Lipoprotein signal peptidase (lspA) in Staphylococcus aureus [Q2FHP2]

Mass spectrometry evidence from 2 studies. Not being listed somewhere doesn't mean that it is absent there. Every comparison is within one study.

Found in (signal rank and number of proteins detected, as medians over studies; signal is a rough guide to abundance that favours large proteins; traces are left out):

cultured cells  no. 1000 of 1700 (2 studies, 710 to 1300)

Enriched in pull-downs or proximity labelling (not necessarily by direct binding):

Staphylococcus aureus USA300 Lac (JE2) cells, UV-irradiated, biotin-clicked and streptavidin-enriched | 3 µM L15 probe vs DMSO | 2.5x (n=4)
Staphylococcus aureus USA300 Lac (JE2) cells, UV-irradiated, biotin-clicked and streptavidin-enriched | 6 µM L15 probe vs DMSO | 2.2x (n=4)